**Pla1a – Phospholipase A1 member A in Rattus norvegicus**

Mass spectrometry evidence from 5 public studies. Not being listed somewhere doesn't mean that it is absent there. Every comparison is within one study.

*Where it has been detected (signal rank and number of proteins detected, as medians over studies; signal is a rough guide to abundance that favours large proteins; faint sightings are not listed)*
• blood	rank 850 of 1400 (1 study)
• lung	rank 3900 of 7600 (2 studies, 3400 to 4500)

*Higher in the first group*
• 1 day of differentiation vs undifferentiated myoblasts — membrane-enriched fraction of rat L6 myoblast cell line differentiated into myotubes — 1.4× (n=3)
• 3 days of differentiation vs undifferentiated myoblasts — membrane-enriched fraction of rat L6 myoblast cell line differentiated into myotubes — 1.8× (n=3)
• 7-day myotubes vs undifferentiated myoblasts — membrane-enriched fraction of rat L6 myoblast cell line differentiated into myotubes — 2.7× (n=3)

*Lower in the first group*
• bronchopulmonary dysplasia model with vehicle vs sham — lungs of neonatal rats — quantified only in Sham (n=6)